## Calmodulin 1 (A0A3Q2HKL5), Equus caballus

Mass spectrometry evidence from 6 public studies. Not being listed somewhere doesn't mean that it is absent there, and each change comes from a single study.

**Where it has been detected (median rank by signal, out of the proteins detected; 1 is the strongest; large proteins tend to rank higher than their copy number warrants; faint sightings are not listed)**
- sperm; rank 57 of 200 (1 study)
- synovial fluid; rank 120 of 670 (1 study)
- blood serum; rank 42 of 66 (1 study)
- seminal plasma; rank 220 of 550 (1 study)
- yolk sac fluid; rank 340 of 660 (1 study)

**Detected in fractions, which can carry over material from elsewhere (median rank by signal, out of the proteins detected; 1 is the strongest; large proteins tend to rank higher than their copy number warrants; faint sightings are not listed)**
- superficial digital flexor tendon, interfascicular matrix; rank 110 of 370 (1 study)